Xenobiotic reductase, putative (PP_1478), Pseudomonas putida [Q88MU0]

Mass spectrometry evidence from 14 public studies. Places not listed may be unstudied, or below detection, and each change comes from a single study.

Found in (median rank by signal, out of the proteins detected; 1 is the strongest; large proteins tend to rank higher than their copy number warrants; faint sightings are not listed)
cultured cells; no. 220 of 2000 (14 studies, middle half 130 to 280)

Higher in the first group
acetate vs glucose as carbon source, in Pseudomonas putida KT2440 wild-type strain cultures: 3.3x (n=3)
glucose with acetate vs glucose alone, in Pseudomonas putida KT2440 wild-type strain cultures: 1.6x (n=3)
evolved strain LSM1 vs parental strain JE3692, both in high sugar mixture medium, in cells of engineered Pseudomonas putida KT2440 strains: 2.6x (n=4)
48 h vs 8 h in deepwell plates, in Pseudomonas putida KT2440 engineered strain 2595: 1.5x (n=3)
24 h vs 8 h in tubes, in Pseudomonas putida KT2440 engineered strain 2595: 1.5x (n=3)
48 h vs 8 h in tubes, in Pseudomonas putida KT2440 engineered strain 2595: 1.8x (n=3)

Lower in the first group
isoprenol vs no isoprenol, in Pseudomonas putida KT2440 strain HGL0640 cultured in M9 glucose medium: 1.6x (n=3)
CRISPRi PP_0368+PP_0812+PP_0815+PP_2136 vs control strain, in Pseudomonas putida KT2440 CRISPRi strains engineered for isoprenol production: 1.6x (n=3)
CRISPRi PP_0812+PP_2136 vs control strain, in Pseudomonas putida KT2440 CRISPRi strains engineered for isoprenol production: 1.5x (n=3)
acetate-evolved clone vs parental strain, both grown in 100 mM acetate, in genome-reduced Pseudomonas putida KT2440 SEM1.4 cells grown on acetate minimal medium: 2.2x (n=4)
gacA E197K and fabB L77P double mutant vs parental strain, both grown in 100 mM acetate, in genome-reduced Pseudomonas putida KT2440 SEM1.4 cells grown on acetate minimal medium: 1.9x (n=4)